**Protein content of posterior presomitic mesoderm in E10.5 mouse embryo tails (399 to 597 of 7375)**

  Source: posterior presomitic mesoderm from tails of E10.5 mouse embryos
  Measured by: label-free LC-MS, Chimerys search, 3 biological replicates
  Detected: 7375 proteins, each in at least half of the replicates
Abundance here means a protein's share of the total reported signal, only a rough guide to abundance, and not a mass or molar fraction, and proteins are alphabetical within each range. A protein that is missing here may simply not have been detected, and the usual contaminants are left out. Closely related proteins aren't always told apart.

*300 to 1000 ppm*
Gene name	Name
Acat2	Acetyl-CoA acetyltransferase, cytosolic
Acin1	Apoptotic chromatin condensation inducer in the nucleus
Actr3	Putative uncharacterized protein
Adh5	Alcohol dehydrogenase class-3
Ahsa1	Putative uncharacterized protein
Aldh2	Aldehyde dehydrogenase, mitochondrial
Anp32b	Acidic leucine-rich nuclear phosphoprotein 32 family member B
Anxa5	Annexin A5
Arcn1	Coatomer subunit delta
Arid1a	AT-rich interactive domain-containing protein 1A
Arpc2	Actin-related protein 2/3 complex subunit 2
Atp5pd	ATP synthase peripheral stalk subunit d, mitochondrial
Atxn10	Ataxin-10
Blmh	Bleomycin hydrolase
Bub3	Mitotic checkpoint protein BUB3
Cacybp	Calcyclin-binding protein
Cand2	Cullin-associated NEDD8-dissociated protein 2
Cat	Catalase
Cbx5	Chromobox protein homolog 5
Ccar2	Cell cycle and apoptosis regulator protein 2
Ccs	Copper chaperone for superoxide dismutase
Ckap5	Cytoskeleton-associated protein 5
Cnbp	CCHC-type zinc finger nucleic acid binding protein
Copb1	Coatomer subunit beta
Copb2	Coatomer subunit beta'
Crabp2	Cellular retinoic acid-binding protein 2
Csrp2	Cysteine and glycine-rich protein 2
Ctnna1	Catenin alpha-1
Ctps1	CTP synthase 1
Cttn	Src substrate cortactin
Cycs	Cytochrome c
Dbn1	Putative uncharacterized protein
Ddx1	ATP-dependent RNA helicase DDX1
Ddx46	Probable ATP-dependent RNA helicase DDX46
Dek	Protein DEK
Dnaja1	DnaJ homolog subfamily A member 1
Dnaja2	Putative uncharacterized protein
Dnajc7	Putative uncharacterized protein
Dpp3	Dipeptidyl peptidase 3
Dstn	Destrin
Dut	Deoxyuridine 5'-triphosphate nucleotidohydrolase
Eif2s2	Eif2s2 protein
Eif3d	Eukaryotic translation initiation factor 3 subunit D
Eif3e	Eukaryotic translation initiation factor 3 subunit E
Eif3f	Eukaryotic translation initiation factor 3 subunit F
Eif3h	Eukaryotic translation initiation factor 3 subunit H
Eif4b	Putative uncharacterized protein
Eif4h	Putative uncharacterized protein
Eif5	Eukaryotic translation initiation factor 5
Eif5a	Eukaryotic translation initiation factor 5A-1
Elp1	Elongator complex protein 1
Eral1	GTPase Era, mitochondrial
Esd	S-formylglutathione hydrolase
Etf1	Putative uncharacterized protein
Fabp5	Fatty acid-binding protein 5
Fdps	Farnesyl pyrophosphate synthase
Fh	Fumarate hydratase, mitochondrial
Fubp3	Far upstream element (FUSE)-binding protein 3
Galk1	Galactokinase 1
Gars1	Glycine--tRNA ligase
Glrx3	Glutaredoxin-3
Gnb2	Guanine nucleotide-binding protein G(I)/G(S)/G(T) subunit beta-2
Grb10	Growth factor receptor-bound protein 10
Gspt1	Eukaryotic peptide chain release factor GTP-binding subunit ERF3A
H1-0	Histone H1.0
H2ac13	Histone H2A type 1-I
H2az2	Histone H2A
Hdac1	Histone deacetylase
Hk2	Hexokinase-2
Hmgb3	High mobility group protein B3
Hnrnpul2	Heterogeneous nuclear ribonucleoprotein U-like protein 2
Hspg2	Basement membrane-specific heparan sulfate proteoglycan core protein
Iars1	Isoleucine--tRNA ligase, cytoplasmic
Ide	Insulin degrading enzyme
Igf2bp2	Insulin-like growth factor 2 mRNA-binding protein 2
Igf2r	Insulin-like growth factor 2 receptor
Ilf3	Interleukin enhancer-binding factor 3
Immt	MICOS complex subunit MIC60
Ipo7	Importin-7
Itgb1	Integrin beta-1
Kif5b	Kinesin-1 heavy chain
Kpna2	Importin subunit alpha
Krt19	Keratin, type I cytoskeletal 19
Ktn1	Kinectin
Lamb1	Laminin B1 subunit 1
Lap3	Cytosol aminopeptidase
Lars	Leucyl-tRNA synthetase
Lig1	DNA ligase
Lmnb2	Lamin-B2
Luc7l2	Putative RNA-binding protein Luc7-like 2
Macroh2a2	Core histone macro-H2A.2
Mapre1	Microtubule-associated protein, RP/EB family, member 1
Mars1	Methionine--tRNA ligase, cytoplasmic
Mat2a	S-adenosylmethionine synthase isoform type-2
Msh2	DNA mismatch repair protein Msh2
Msh6	DNA mismatch repair protein Msh6
Mta1	Metastasis-associated protein MTA1 isoform 6
Ncam1	Neural cell adhesion molecule 1
Ncapd2	Condensin complex subunit 1
Nop56	Nucleolar protein 56
Nsfl1c	Putative uncharacterized protein
Nsun2	Uncharacterized protein
Pafah1b1	Platelet-activating factor acetylhydrolase IB subunit beta
Park7	Parkinson disease protein 7 homolog
Pcbp2	Poly(RC) binding protein 2
Pfas	Phosphoribosylformylglycinamidine synthase
Pgm1	Pgm2 protein
Plec	Plectin 3
Pnp	Purine nucleoside phosphorylase
Ppa1	Putative uncharacterized protein
Ppid	Peptidyl-prolyl cis-trans isomerase D
Ppp2cb	Serine/threonine-protein phosphatase 2A catalytic subunit beta isoform
Psat1	Phosphoserine aminotransferase
Psma3	Proteasome subunit alpha type
Psma4	Proteasome subunit alpha type-4
Psmb1	Proteasome subunit beta type-1
Psmb5	Proteasome subunit beta type-5
Psmb6	Proteasome subunit beta type-6
Psmc1	26S proteasome regulatory subunit 4
Psmc4	26S proteasome regulatory subunit 6B
Psmd12	26S proteasome non-ATPase regulatory subunit 12
Psmd13	26S proteasome non-ATPase regulatory subunit 13
Psmd6	26S proteasome non-ATPase regulatory subunit 6
Puf60	Poly(U)-binding-splicing factor PUF60
Qars1	Glutamine--tRNA ligase
Raly	HnRNP-associated with lethal yellow, isoform CRA_f
Ranbp2	E3 SUMO-protein ligase RanBP2
Rangap1	MKIAA1835 protein
Rars1	Arginine--tRNA ligase, cytoplasmic
Rbm3	MCG116386, isoform CRA_a
Rdx	Putative uncharacterized protein
Rhoa	Transforming protein RhoA
Robo2	ROBO2 isoform a
Rpl36a	Large ribosomal subunit protein eL42
Rpl38	Large ribosomal subunit protein eL38
Rpn1	Dolichyl-diphosphooligosaccharide--protein glycosyltransferase subunit 1
Rps26	Small ribosomal subunit protein eS26
Rps27a	Ubiquitin-ribosomal protein eS31 fusion protein
Rps28	Small ribosomal subunit protein eS28
Rps29	Small ribosomal subunit protein uS14
Rrbp1	Ribosome-binding protein 1
Rtcb	RNA-splicing ligase RtcB homolog
Ruvbl1	RuvB-like helicase
Sae1	SUMO-activating enzyme subunit 1
Sars	Serine--tRNA ligase, cytoplasmic
Septin2	Septin-2
Septin9	Septin-9
Sfn	14-3-3 protein sigma
Slc25a3	Putative uncharacterized protein
Slc25a5	ADP/ATP translocase 2
Smarca4	Transcription activator BRG1
Smc1a	Structural maintenance of chromosomes protein 1A
Smc3	Structural maintenance of chromosomes protein
Snrpb	Small nuclear ribonucleoprotein-associated protein B
Snrpd2	Small nuclear ribonucleoprotein Sm D2
Snrpd3	Small nuclear ribonucleoprotein Sm D3
Son	Protein SON
Srm	Spermidine synthase
Srrt	Serrate RNA effector molecule homolog
Sub1	Activated RNA polymerase II transcriptional coactivator p15
Syne2	Nesprin-2
Tagln2	Transgelin-2
Tars1	Threonine--tRNA ligase 1, cytoplasmic
Thop1	Thimet oligopeptidase
Thrap3	Thyroid hormone receptor-associated protein 3
Tjp1	Tight junction protein ZO-1
Tmpo	Lamina-associated polypeptide 2, isoforms alpha/zeta
Tra2b	Transformer-2 protein homolog beta
Tubb4b	Tubulin beta-4B chain
Txndc5	Thioredoxin domain-containing protein 5
Txnl1	Putative uncharacterized protein
Txnrd1	Thioredoxin reductase 1, cytoplasmic
Uba2	SUMO-activating enzyme subunit 2
Ube2n	Ubiquitin-conjugating enzyme E2 N
Uhrf1	E3 ubiquitin-protein ligase UHRF1
Umps	Uridine 5'-monophosphate synthase
Upf1	Regulator of nonsense transcripts 1
Uqcrc2	Cytochrome b-c1 complex subunit 2, mitochondrial
Usp5	Ubiquitinyl hydrolase 1
Vcan	Versican core protein
Vdac1	Non-selective voltage-gated ion channel VDAC1
Vdac2	Voltage-dependent anion-selective channel protein 2
Wdr1	Putative uncharacterized protein
Xpo5	Exportin-5
Ywhab	14-3-3 protein beta/alpha
Zyx	Zyxin

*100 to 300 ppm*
Gene name	Description
Atp5c1	ATP synthase subunit gamma
Ckap4	Cytoskeleton-associated protein 4
Cnn3	Calponin-3
Cnot1	CCR4-NOT transcription complex subunit 1
Dpysl5	Dihydropyrimidinase-related protein 5
Ilf2	Putative uncharacterized protein
Lasp1	LIM and SH3 protein 1, isoform CRA_b
Nup98	Nuclear pore complex protein Nup98-Nup96
Prkcsh	Protein kinase C substrate 80K-H, isoform CRA_b
Prmt5	Protein arginine N-methyltransferase 5
Ptbp2	Polypyrimidine tract-binding protein 2
Rbm39	RNA-binding protein 39
Rrm2	Ribonucleoside-diphosphate reductase subunit M2